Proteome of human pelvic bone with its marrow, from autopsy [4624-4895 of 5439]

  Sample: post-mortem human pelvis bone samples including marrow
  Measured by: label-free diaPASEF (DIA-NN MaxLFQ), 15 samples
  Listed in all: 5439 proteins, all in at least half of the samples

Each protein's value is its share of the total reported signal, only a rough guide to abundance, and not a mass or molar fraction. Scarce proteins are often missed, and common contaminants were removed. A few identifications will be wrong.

4624. Ubiquitin carboxyl-terminal hydrolase 8 (USP8) | 13 ppm, detected in 10 of 15
4625. Leukocyte-specific transcript 1 protein (LST1) | 13 ppm, detected in 10 of 15
4626. Zinc finger and BTB domain-containing protein 7A (ZBTB7A) | 13 ppm, detected in 10 of 15
4627. Tubulin-specific chaperone C (TBCC) | 13 ppm, detected in 8 of 15
4628. Nitric oxide synthase-interacting protein (NOSIP) | 13 ppm, detected in 13 of 15
4629. Keratin, type I cytoskeletal 19 (KRT19) | 13 ppm, detected in 9 of 15
4630. Disintegrin and metalloproteinase domain-containing protein 15 (ADAM15) | 13 ppm, detected in 10 of 15
4631. Mitochondrial ornithine transporter 1 (SLC25A15) | 13 ppm, detected in 11 of 15
4632. Alpha-L-iduronidase (IDUA) | 13 ppm, detected in 14 of 15
4633. Protein N-terminal asparagine amidohydrolase (NTAN1) | 13 ppm, detected in 14 of 15
4634. DNA-directed RNA polymerase II subunit RPB9 (POLR2I) | 13 ppm, detected in 10 of 15
4635. Phosducin-like protein (PDCL) | 13 ppm, detected in 9 of 15
4636. Ethanolamine-phosphate cytidylyltransferase (PCYT2) | 13 ppm, detected in 13 of 15
4637. DNA-binding protein Ikaros (IKZF1) | 13 ppm, detected in 11 of 15
4638. Mitogen-activated protein kinase kinase kinase 20 (MAP3K20) | 13 ppm, detected in 14 of 15
4639. Putative uncharacterized protein MYH16 (MYH16) | 13 ppm, detected in 8 of 15
4640. Pyrin (MEFV) | 13 ppm, detected in 13 of 15
4641. Alpha-N-acetyl-neuraminyl-2,3-beta-galactosyl-1,3-N-acetyl-galactosaminide alpha-2,6-sialyltransferase (ST6GALNAC4) | 13 ppm, detected in 9 of 15
4642. cGMP-specific 3',5'-cyclic phosphodiesterase (PDE5A) | 13 ppm, detected in 11 of 15
4643. Glutathione-specific gamma-glutamylcyclotransferase 2 (CHAC2) | 13 ppm, detected in 9 of 15
4644. Glutamyl-tRNA(Gln) amidotransferase subunit C, mitochondrial (GATC) | 13 ppm, detected in 14 of 15
4645. PDZ and LIM domain protein 3 (PDLIM3) | 13 ppm, detected in 11 of 15
4646. Exosome complex component RRP43 (EXOSC8) | 13 ppm, detected in 12 of 15
4647. Peripheral plasma membrane protein CASK (CASK) | 13 ppm, detected in 11 of 15
4648. Cofilin-2 (CFL2) | 13 ppm, detected in 10 of 15
4649. Acetyl-CoA carboxylase 2 (ACACB) | 13 ppm, detected in 11 of 15
4650. ERI1 exoribonuclease 3 (ERI3) | 13 ppm, detected in 10 of 15
4651. Urea transporter 1 (SLC14A1) | 13 ppm, detected in 10 of 15
4652. Ras-related protein R-Ras2 (RRAS2) | 13 ppm
4653. Dihydropyrimidinase-related protein 4 (DPYSL4) | 13 ppm
4654. Arginyl-tRNA--protein transferase 1 (ATE1) | 13 ppm, detected in 9 of 15
4655. Dual specificity mitogen-activated protein kinase kinase 4 (MAP2K4) | 13 ppm, detected in 13 of 15
4656. m-AAA protease-interacting protein 1, mitochondrial (MAIP1) | 13 ppm, detected in 11 of 15
4657. Interferon regulatory factor 4 (IRF4) | 13 ppm, detected in 12 of 15
4658. TNFAIP3-interacting protein 2 (TNIP2) | 13 ppm, detected in 12 of 15
4659. Probable phospholipid-transporting ATPase IM (ATP8B4) | 13 ppm, detected in 11 of 15
4660. Myotubularin-related protein 5 (SBF1) | 13 ppm, detected in 13 of 15
4661. Epididymis-specific alpha-mannosidase (MAN2B2) | 13 ppm, detected in 14 of 15
4662. NEDD4-binding protein 1 (N4BP1) | 13 ppm, detected in 13 of 15
4663. Transmembrane and coiled-coil domains protein 2 (TMCC2) | 13 ppm, detected in 12 of 15
4664. p21-activated protein kinase-interacting protein 1 (PAK1IP1) | 13 ppm, detected in 13 of 15
4665. Leukocyte immunoglobulin-like receptor subfamily B member 2 (LILRB2) | 13 ppm, detected in 9 of 15
4666. HAUS augmin-like complex subunit 5 (HAUS5) | 13 ppm, detected in 11 of 15
4667. E3 ubiquitin-protein ligase TRIM47 (TRIM47) | 13 ppm, detected in 11 of 15
4668. Phosphatidylinositol 4-phosphate 5-kinase type-1 gamma (PIP5K1C) | 13 ppm, detected in 13 of 15
4669. Transcription initiation factor IIA subunit 1 (GTF2A1) | 13 ppm, detected in 8 of 15
4670. OTU domain-containing protein 4 (OTUD4) | 13 ppm, detected in 14 of 15
4671. Transcriptional regulator QRICH1 (QRICH1) | 13 ppm, detected in 14 of 15
4672. DNA mismatch repair protein Mlh1 (MLH1) | 13 ppm, detected in 12 of 15
4673. MAGUK p55 subfamily member 7 (MPP7) | 13 ppm, detected in 14 of 15
4674. Zinc finger CCCH domain-containing protein 14 (ZC3H14) | 13 ppm, detected in 12 of 15
4675. Histone-lysine N-methyltransferase SUV39H1 (SUV39H1) | 13 ppm, detected in 10 of 15
4676. Zinc finger MYM-type protein 3 (ZMYM3) | 13 ppm, detected in 10 of 15
4677. TATA-binding protein-associated factor 172 (BTAF1) | 13 ppm, detected in 11 of 15
4678. ARF GTPase-activating protein GIT1 (GIT1) | 13 ppm, detected in 13 of 15
4679. WD repeat- and FYVE domain-containing protein 4 (WDFY4) | 13 ppm, detected in 12 of 15
4680. Autophagy-related protein 2 homolog B (ATG2B) | 13 ppm, detected in 12 of 15
4681. Mediator of RNA polymerase II transcription subunit 4 (MED4) | 13 ppm, detected in 12 of 15
4682. Protein kinase C alpha type (PRKCA) | 13 ppm, detected in 8 of 15
4683. TELO2-interacting protein 1 homolog (TTI1) | 13 ppm, detected in 12 of 15
4684. Runt-related transcription factor 1 (RUNX1) | 13 ppm, detected in 10 of 15
4685. KRR1 small subunit processome component homolog (KRR1) | 13 ppm, detected in 12 of 15
4686. Bis(5'-nucleosyl)-tetraphosphatase [asymmetrical] (NUDT2) | 13 ppm, detected in 9 of 15
4687. Tumor protein p63-regulated gene 1-like protein (TPRG1L) | 13 ppm, detected in 12 of 15
4688. GDP-Man:Man(3)GlcNAc(2)-PP-Dol alpha-1,2-mannosyltransferase (ALG11) | 13 ppm, detected in 10 of 15
4689. Friend leukemia integration 1 transcription factor (FLI1) | 13 ppm, detected in 10 of 15
4690. RWD domain-containing protein 1 (RWDD1) | 13 ppm, detected in 11 of 15
4691. Hematopoietic prostaglandin D synthase (HPGDS) | 13 ppm, detected in 10 of 15
4692. Integrator complex subunit 6 (INTS6) | 13 ppm, detected in 11 of 15
4693. Splicing factor, suppressor of white-apricot homolog (SFSWAP) | 13 ppm, detected in 11 of 15
4694. Protein kinase C iota type (PRKCI) | 13 ppm, detected in 8 of 15
4695. Growth arrest-specific protein 7 (GAS7) | 13 ppm, detected in 12 of 15
4696. Microtubule nucleation factor SSNA1 (SSNA1) | 13 ppm, detected in 10 of 15
4697. Arfaptin-1 (ARFIP1) | 13 ppm, detected in 10 of 15
4698. Vacuolar protein sorting-associated protein 8 homolog (VPS8) | 12 ppm, detected in 13 of 15
4699. Ubiquitin-associated protein 2-like (UBAP2L) | 12 ppm, detected in 11 of 15
4700. Osteoclast-associated immunoglobulin-like receptor (OSCAR) | 12 ppm, detected in 11 of 15
4701. Long-chain fatty acid transport protein 1 (SLC27A1) | 12 ppm, detected in 12 of 15
4702. Integrin alpha-5 (ITGA5) | 12 ppm, detected in 9 of 15
4703. NAD-dependent protein deacetylase sirtuin-3, mitochondrial (SIRT3) | 12 ppm, detected in 10 of 15
4704. Heat shock factor-binding protein 1 (HSBP1) | 12 ppm, detected in 10 of 15
4705. Ribosomal protein S6 kinase beta-1 (RPS6KB1) | 12 ppm, detected in 13 of 15
4706. Hypoxia-inducible factor 1-alpha inhibitor (HIF1AN) | 12 ppm, detected in 10 of 15
4707. Pre-mRNA 3'-end-processing factor FIP1 (FIP1L1) | 12 ppm, detected in 11 of 15
4708. Non-structural maintenance of chromosomes element 3 homolog (NSMCE3) | 12 ppm, detected in 10 of 15
4709. Serine/threonine-protein phosphatase 4 regulatory subunit 3A (PPP4R3A) | 12 ppm, detected in 9 of 15
4710. DNA dC->dU-editing enzyme APOBEC-3C (APOBEC3C) | 12 ppm, detected in 9 of 15
4711. Proteasome assembly chaperone 3 (PSMG3) | 12 ppm, detected in 11 of 15
4712. Guanylate-binding protein 4 (GBP4) | 12 ppm, detected in 11 of 15
4713. Calcium/calmodulin-dependent protein kinase type 1 (CAMK1) | 12 ppm, detected in 13 of 15
4714. MICOS complex subunit MIC25 (CHCHD6) | 12 ppm, detected in 13 of 15
4715. Thiamine-triphosphatase (THTPA) | 12 ppm, detected in 12 of 15
4716. Ribonucleases P/MRP protein subunit POP1 (POP1) | 12 ppm, detected in 10 of 15
4717. Ras GTPase-activating protein 2 (RASA2) | 12 ppm, detected in 13 of 15
4718. Protein C-mannosyl-transferase DPY19L3 (DPY19L3) | 12 ppm, detected in 13 of 15
4719. Integral membrane protein 2B (ITM2B) | 12 ppm, detected in 11 of 15
4720. GTPase NRas (NRAS) | 12 ppm, detected in 9 of 15
4721. Disintegrin and metalloproteinase domain-containing protein 8 (ADAM8) | 12 ppm, detected in 10 of 15
4722. TBC1 domain family member 23 (TBC1D23) | 12 ppm, detected in 11 of 15
4723. Histone acetyltransferase KAT8 (KAT8) | 12 ppm, detected in 11 of 15
4724. Anaphase-promoting complex subunit 5 (ANAPC5) | 12 ppm, detected in 13 of 15
4725. Katanin p60 ATPase-containing subunit A1 (KATNA1) | 12 ppm, detected in 10 of 15
4726. Protein NDRG1 (NDRG1) | 12 ppm, detected in 12 of 15
4727. Methyl-CpG-binding domain protein 2 (MBD2) | 12 ppm, detected in 8 of 15
4728. Solute carrier family 12 member 7 (SLC12A7) | 12 ppm, detected in 11 of 15
4729. COMM domain-containing protein 7 (COMMD7) | 12 ppm, detected in 12 of 15
4730. ATP-dependent RNA helicase DHX8 (DHX8) | 12 ppm, detected in 13 of 15
4731. DNA methyltransferase 1-associated protein 1 (DMAP1) | 12 ppm, detected in 11 of 15
4732. 3-hydroxyanthranilate 3,4-dioxygenase (HAAO) | 12 ppm, detected in 13 of 15
4733. NmrA-like family domain-containing protein 1 (NMRAL1) | 12 ppm, detected in 11 of 15
4734. Testis-expressed protein 2 (TEX2) | 12 ppm, detected in 9 of 15
4735. Dynein light chain Tctex-type 1 (DYNLT1) | 12 ppm, detected in 14 of 15
4736. Protein TMED8 (TMED8) | 12 ppm, detected in 13 of 15
4737. Acyl-CoA-binding domain-containing protein 6 (ACBD6) | 12 ppm, detected in 13 of 15
4738. Ral GTPase-activating protein subunit alpha-2 (RALGAPA2) | 12 ppm, detected in 10 of 15
4739. Glutaminyl-peptide cyclotransferase-like protein (QPCTL) | 12 ppm, detected in 9 of 15
4740. FERM, ARHGEF and pleckstrin domain-containing protein 1 (FARP1) | 12 ppm, detected in 14 of 15
4741. Basal cell adhesion molecule (BCAM) | 12 ppm, detected in 10 of 15
4742. Scaffold attachment factor B2 (SAFB2/SAFB) | 12 ppm, detected in 11 of 15
4743. Protein phosphatase 1 regulatory subunit 14B (PPP1R14B) | 12 ppm, detected in 13 of 15
4744. Zinc finger protein 148 (ZNF148) | 12 ppm, detected in 9 of 15
4745. ABI gene family member 3 (ABI3) | 12 ppm, detected in 12 of 15
4746. Deoxyribonuclease TATDN1 (TATDN1) | 12 ppm, detected in 11 of 15
4747. Plexin-B2 (PLXNB2) | 12 ppm, detected in 13 of 15
4748. EMILIN-2 (EMILIN2) | 12 ppm, detected in 13 of 15
4749. Mediator of RNA polymerase II transcription subunit 10 (MED10) | 12 ppm, detected in 8 of 15
4750. Death domain-containing protein CRADD (CRADD) | 12 ppm, detected in 10 of 15
4751. ADP-ribosylation factor-like protein 2-binding protein (ARL2BP) | 12 ppm, detected in 13 of 15
4752. Acyl-coenzyme A thioesterase 1 (ACOT1) | 12 ppm, detected in 11 of 15
4753. Adiponectin (ADIPOQ) | 12 ppm, detected in 12 of 15
4754. Wolframin (WFS1) | 12 ppm, detected in 10 of 15
4755. Long-chain-fatty-acid--CoA ligase 5 (ACSL5) | 12 ppm, detected in 9 of 15
4756. tRNA (uracil-5-)-methyltransferase homolog A (TRMT2A) | 12 ppm, detected in 9 of 15
4757. Reticulocalbin-3 (RCN3) | 12 ppm, detected in 11 of 15
4758. Upstream-binding protein 1 (UBP1) | 12 ppm, detected in 11 of 15
4759. Pseudouridylate synthase 7 homolog (PUS7) | 12 ppm, detected in 14 of 15
4760. Acyl-CoA-binding domain-containing protein 5 (ACBD5) | 12 ppm, detected in 10 of 15
4761. Thyroxine-binding globulin (SERPINA7) | 12 ppm, detected in 11 of 15
4762. Serine/arginine repetitive matrix protein 2 (SRRM2) | 12 ppm, detected in 9 of 15
4763. Inter-alpha-trypsin inhibitor heavy chain H5 (ITIH5) | 12 ppm, detected in 9 of 15
4764. Mitogen-activated protein kinase kinase kinase 2 (MAP3K2) | 12 ppm, detected in 11 of 15
4765. Histone-lysine N-methyltransferase SETD1A (SETD1A) | 12 ppm, detected in 14 of 15
4766. Nucleolar protein 6 (NOL6) | 12 ppm, detected in 12 of 15
4767. Peroxisomal membrane protein PEX14 (PEX14) | 12 ppm, detected in 10 of 15
4768. Secretory carrier-associated membrane protein 3 (SCAMP3) | 12 ppm, detected in 10 of 15
4769. Inactive phospholipase C-like protein 2 (PLCL2) | 11 ppm, detected in 12 of 15
4770. Prostacyclin synthase (PTGIS) | 11 ppm, detected in 10 of 15
4771. Glucocorticoid modulatory element-binding protein 2 (GMEB2) | 11 ppm, detected in 13 of 15
4772. Protein bicaudal D homolog 2 (BICD2) | 11 ppm, detected in 14 of 15
4773. Beta-1,3-galactosyltransferase 6 (B3GALT6) | 11 ppm, detected in 10 of 15
4774. Sarcoplasmic/endoplasmic reticulum calcium ATPase 1 (ATP2A1) | 11 ppm, detected in 8 of 15
4775. Ubiquinol-cytochrome c reductase complex assembly factor 2 (UQCC2) | 11 ppm, detected in 8 of 15
4776. MTOR-associated protein MEAK7 (MEAK7) | 11 ppm, detected in 11 of 15
4777. Transmembrane protein 256 (TMEM256) | 11 ppm, detected in 9 of 15
4778. SID1 transmembrane family member 2 (SIDT2) | 11 ppm, detected in 10 of 15
4779. Origin recognition complex subunit 2 (ORC2) | 11 ppm, detected in 10 of 15
4780. DNA-directed RNA polymerase I subunit RPA2 (POLR1B) | 11 ppm, detected in 10 of 15
4781. Mitofusin-1 (MFN1) | 11 ppm, detected in 10 of 15
4782. Lymphoid-specific helicase (HELLS) | 11 ppm, detected in 10 of 15
4783. General transcription factor IIH subunit 1 (GTF2H1) | 11 ppm
4784. U1 small nuclear ribonucleoprotein C (SNRPC) | 11 ppm, detected in 11 of 15
4785. Ribosome quality control complex subunit TCF25 (TCF25) | 11 ppm, detected in 12 of 15
4786. U4/U6.U5 small nuclear ribonucleoprotein 27 kDa protein (SNRNP27) | 11 ppm, detected in 9 of 15
4787. Zinc finger Ran-binding domain-containing protein 2 (ZRANB2) | 11 ppm, detected in 12 of 15
4788. TBC1 domain family member 10A (TBC1D10A) | 11 ppm, detected in 10 of 15
4789. Activator of basal transcription 1 (ABT1) | 11 ppm, detected in 8 of 15
4790. Probable ATP-dependent RNA helicase DDX56 (DDX56) | 11 ppm, detected in 13 of 15
4791. Protein strawberry notch homolog 1 (SBNO1) | 11 ppm, detected in 10 of 15
4792. Src-like-adapter (SLA) | 11 ppm, detected in 11 of 15
4793. F-BAR and double SH3 domains protein 1 (FCHSD1) | 11 ppm, detected in 8 of 15
4794. Alanine aminotransferase 1 (GPT) | 11 ppm, detected in 10 of 15
4795. LysM and putative peptidoglycan-binding domain-containing protein 2 (LYSMD2) | 11 ppm, detected in 10 of 15
4796. Troponin I, fast skeletal muscle (TNNI2) | 11 ppm, detected in 9 of 15
4797. Cytosolic iron-sulfur assembly component 2A (CIAO2A) | 11 ppm, detected in 11 of 15
4798. Gamma-taxilin (TXLNG) | 11 ppm, detected in 10 of 15
4799. Bifunctional 3'-phosphoadenosine 5'-phosphosulfate synthase 2 (PAPSS2) | 11 ppm, detected in 10 of 15
4800. Ras-related protein Rab-22A (RAB22A) | 11 ppm, detected in 12 of 15
4801. Probable ATP-dependent RNA helicase DDX41 (DDX41) | 11 ppm, detected in 11 of 15
4802. Large ribosomal subunit protein uL1m (MRPL1) | 11 ppm, detected in 14 of 15
4803. Protein LSM12 (LSM12) | 11 ppm, detected in 13 of 15
4804. Major prion protein (PRNP) | 11 ppm, detected in 10 of 15
4805. Cyclin-dependent kinases regulatory subunit 1 (CKS1B) | 11 ppm, detected in 11 of 15
4806. Golgi integral membrane protein 4 (GOLIM4) | 11 ppm, detected in 12 of 15
4807. 2-oxoisovalerate dehydrogenase subunit beta, mitochondrial (BCKDHB) | 11 ppm, detected in 12 of 15
4808. Bifunctional methylenetetrahydrofolate dehydrogenase/cyclohydrolase, mitochondrial (MTHFD2) | 11 ppm, detected in 10 of 15
4809. Protein arginine methyltransferase NDUFAF7, mitochondrial (NDUFAF7) | 11 ppm, detected in 10 of 15
4810. Transmembrane protein 41A (TMEM41A) | 11 ppm, detected in 11 of 15
4811. DNA replication complex GINS protein PSF2 (GINS2) | 11 ppm, detected in 10 of 15
4812. Glucosamine 6-phosphate N-acetyltransferase (GNPNAT1) | 11 ppm, detected in 14 of 15
4813. Small subunit processome component 20 homolog (UTP20) | 11 ppm, detected in 13 of 15
4814. Mitochondrial ribonuclease P catalytic subunit (PRORP) | 11 ppm, detected in 13 of 15
4815. Dolichyl pyrophosphate Glc1Man9GlcNAc2 alpha-1,3-glucosyltransferase (ALG8) | 11 ppm, detected in 11 of 15
4816. BLOC-1-related complex subunit 5 (BORCS5) | 11 ppm, detected in 9 of 15
4817. Ankyrin repeat and LEM domain-containing protein 1 (ANKLE1) | 11 ppm, detected in 12 of 15
4818. Long-chain fatty acid transport protein 2 (SLC27A2) | 11 ppm, detected in 12 of 15
4819. Endoplasmic reticulum mannosyl-oligosaccharide 1,2-alpha-mannosidase (MAN1B1) | 11 ppm, detected in 14 of 15
4820. Coiled-coil domain-containing protein 126 (CCDC126) | 11 ppm, detected in 10 of 15
4821. Histone-lysine N-methyltransferase NSD2 (NSD2) | 11 ppm, detected in 11 of 15
4822. Nuclear distribution protein nudE homolog 1 (NDE1) | 11 ppm, detected in 11 of 15
4823. Nuclear pore complex protein Nup153 (NUP153) | 11 ppm, detected in 9 of 15
4824. DnaJ homolog subfamily C member 1 (DNAJC1) | 11 ppm, detected in 11 of 15
4825. tRNA (guanine(6)-N(2))-methyltransferase THUMP3 (THUMPD3) | 11 ppm, detected in 10 of 15
4826. Immunoglobulin heavy variable 4-4 (IGHV4-4) | 11 ppm, detected in 10 of 15
4827. DNA topoisomerase 3-alpha (TOP3A) | 11 ppm, detected in 10 of 15
4828. GRB2-related adapter protein 2 (GRAP2) | 11 ppm, detected in 10 of 15
4829. Mitochondrial amidoxime reducing component 2 (MTARC2) | 11 ppm, detected in 10 of 15
4830. Large ribosomal subunit protein mL64 (GADD45GIP1) | 11 ppm, detected in 9 of 15
4831. BAG family molecular chaperone regulator 1 (BAG1) | 11 ppm, detected in 12 of 15
4832. Serine/threonine-protein kinase Sgk3 (SGK3) | 11 ppm, detected in 10 of 15
4833. Proteasome assembly chaperone 4 (PSMG4) | 11 ppm, detected in 13 of 15
4834. A-kinase anchor protein 8 (AKAP8) | 11 ppm, detected in 11 of 15
4835. Mitochondrial fission regulator 1-like (MTFR1L) | 11 ppm, detected in 12 of 15
4836. ABC-type organic anion transporter ABCA8 (ABCA8) | 11 ppm, detected in 9 of 15
4837. N-acetylglucosamine-1-phosphodiester alpha-N-acetylglucosaminidase (NAGPA) | 11 ppm, detected in 11 of 15
4838. Pyrroline-5-carboxylate reductase 3 (PYCR3) | 11 ppm
4839. Anthrax toxin receptor 2 (ANTXR2) | 11 ppm, detected in 11 of 15
4840. Transmembrane protein 131-like (TMEM131L) | 11 ppm, detected in 9 of 15
4841. Pre-mRNA-splicing factor CWC22 homolog (CWC22) | 11 ppm, detected in 11 of 15
4842. F-box only protein 6 (FBXO6) | 11 ppm, detected in 11 of 15
4843. Galactosylgalactosylxylosylprotein 3-beta-glucuronosyltransferase 3 (B3GAT3) | 11 ppm, detected in 8 of 15
4844. Glutamyl-tRNA(Gln) amidotransferase subunit B, mitochondrial (GATB) | 11 ppm, detected in 13 of 15
4845. Cytohesin-1 (CYTH1) | 11 ppm, detected in 9 of 15
4846. Target of rapamycin complex subunit LST8 (MLST8) | 11 ppm, detected in 13 of 15
4847. Reversion-inducing cysteine-rich protein with Kazal motifs (RECK) | 11 ppm, detected in 8 of 15
4848. Transcriptional regulator ATRX (ATRX) | 11 ppm
4849. Nucleolar protein 14 (NOP14) | 11 ppm, detected in 13 of 15
4850. Palladin (PALLD) | 11 ppm, detected in 12 of 15
4851. Sodium/potassium-transporting ATPase subunit beta-1 (ATP1B1) | 11 ppm, detected in 10 of 15
4852. Chromatin modification-related protein MEAF6 (MEAF6) | 11 ppm, detected in 9 of 15
4853. Immunoglobulin heavy variable 2-26 (IGHV2-26) | 11 ppm, detected in 9 of 15
4854. Synaptojanin-1 (SYNJ1) | 11 ppm, detected in 11 of 15
4855. Nuclear factor 1 X-type (NFIX) | 11 ppm, detected in 10 of 15
4856. Transcription initiation factor TFIID subunit 7 (TAF7) | 11 ppm, detected in 13 of 15
4857. NCK-interacting protein with SH3 domain (NCKIPSD) | 11 ppm, detected in 11 of 15
4858. Oxysterol-binding protein-related protein 3 (OSBPL3) | 11 ppm, detected in 9 of 15
4859. Chromodomain-helicase-DNA-binding protein 2 (CHD2) | 11 ppm, detected in 10 of 15
4860. Cytochrome b (MT-CYB) | 11 ppm, detected in 9 of 15
4861. 60S ribosomal export protein NMD3 (NMD3) | 11 ppm, detected in 13 of 15
4862. HAUS augmin-like complex subunit 8 (HAUS8) | 11 ppm, detected in 10 of 15
4863. Ras GTPase-activating protein 1 (RASA1) | 11 ppm, detected in 14 of 15
4864. Golgi SNAP receptor complex member 1 (GOSR1) | 10 ppm, detected in 11 of 15
4865. Alpha-globin transcription factor CP2 (TFCP2) | 10 ppm, detected in 11 of 15
4866. Guided entry of tail-anchored proteins factor 1 (GET1) | 10 ppm, detected in 9 of 15
4867. Upstream stimulatory factor 1 (USF1) | 10 ppm, detected in 8 of 15
4868. Iron-sulfur cluster transfer protein NUBPL (NUBPL) | 10 ppm, detected in 12 of 15
4869. RNA-binding protein 5 (RBM5) | 10 ppm, detected in 8 of 15
4870. Caspase-2 (CASP2) | 10 ppm, detected in 8 of 15
4871. Mesoderm-specific transcript homolog protein (MEST) | 10 ppm, detected in 10 of 15
4872. Ribosomal oxygenase 1 (RIOX1) | 10 ppm, detected in 10 of 15
4873. NADPH-dependent diflavin oxidoreductase 1 (NDOR1) | 10 ppm, detected in 10 of 15
4874. U3 small nucleolar RNA-associated protein 14 homolog A (UTP14A) | 10 ppm, detected in 14 of 15
4875. Dol-P-Man:Man(5)GlcNAc(2)-PP-Dol alpha-1,3-mannosyltransferase (ALG3) | 10 ppm, detected in 11 of 15
4876. CD166 antigen (ALCAM) | 10 ppm, detected in 11 of 15
4877. Transferrin receptor protein 2 (TFR2) | 10 ppm, detected in 13 of 15
4878. mRNA (2'-O-methyladenosine-N(6)-)-methyltransferase (PCIF1) | 10 ppm, detected in 8 of 15
4879. TATA-box-binding protein (TBP/TBPL2) | 10 ppm, detected in 11 of 15
4880. Leukotriene B4 receptor 1 (LTB4R) | 10 ppm, detected in 13 of 15
4881. Profilin-2 (PFN2) | 10 ppm, detected in 12 of 15
4882. Immunoglobulin kappa variable 1-17 (IGKV1-17) | 10 ppm, detected in 9 of 15
4883. GRIP and coiled-coil domain-containing protein 1 (GCC1) | 10 ppm, detected in 8 of 15
4884. Nonsense-mediated mRNA decay factor SMG8 (SMG8) | 10 ppm, detected in 11 of 15
4885. T-cell acute lymphocytic leukemia protein 1 (TAL1) | 10 ppm, detected in 11 of 15
4886. RUN and FYVE domain-containing protein 2 (RUFY2) | 10 ppm, detected in 9 of 15
4887. Legumain (LGMN) | 10 ppm, detected in 13 of 15
4888. Mitochondrial fission process protein 1 (MTFP1) | 10 ppm, detected in 12 of 15
4889. RalBP1-associated Eps domain-containing protein 1 (REPS1) | 10 ppm, detected in 13 of 15
4890. 60S ribosome subunit biogenesis protein NIP7 homolog (NIP7) | 10 ppm, detected in 9 of 15
4891. Partner of Y14 and mago (PYM1) | 10 ppm, detected in 9 of 15
4892. Leukocyte immunoglobulin-like receptor subfamily A member 2 (LILRA2) | 10 ppm, detected in 10 of 15
4893. Leucine-rich repeat-containing protein 41 (LRRC41) | 10 ppm, detected in 11 of 15
4894. Ubiquitin carboxyl-terminal hydrolase 32 (USP32) | 10 ppm, detected in 10 of 15
4895. Transmembrane channel-like protein 8 (TMC8) | 10 ppm, detected in 11 of 15